**PLEOSDRAFT_1088496 Phosphatidylglycerol/phosphatidylinositol transfer protein in Pleurotus ostreatus**

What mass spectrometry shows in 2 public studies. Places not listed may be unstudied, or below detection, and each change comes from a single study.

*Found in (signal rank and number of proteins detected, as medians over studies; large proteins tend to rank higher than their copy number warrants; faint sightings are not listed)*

cultured cells — rank 470 of 3500 (2 studies, 300 to 640)

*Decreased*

Pleurotus ostreatus mycelium grown in submerged culture; xylose only vs glucose only as carbon source: 2.5× (n=2)
Pleurotus ostreatus mycelium grown in submerged culture; 30% glucose/70% xylose vs glucose only as carbon source: 1.5× (n=2)